== Pseudomonas aeruginosa PA0384, Uncharacterized protein [Q9I6B1] ==

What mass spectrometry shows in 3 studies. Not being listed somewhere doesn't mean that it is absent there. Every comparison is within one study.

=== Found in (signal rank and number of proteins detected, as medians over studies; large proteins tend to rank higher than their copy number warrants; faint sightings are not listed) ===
  cultured cells — no. 2000 of 4000 (2 studies, 1800 to 2100)

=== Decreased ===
  oxaborole-resistant mutant 10 vs wild type [Pseudomonas aeruginosa cultured in LB medium to early stationary phase]: 2.3× (n=4)
  oxaborole-resistant mutant 11 vs wild type [Pseudomonas aeruginosa cultured in LB medium to early stationary phase]: 1.9× (n=4)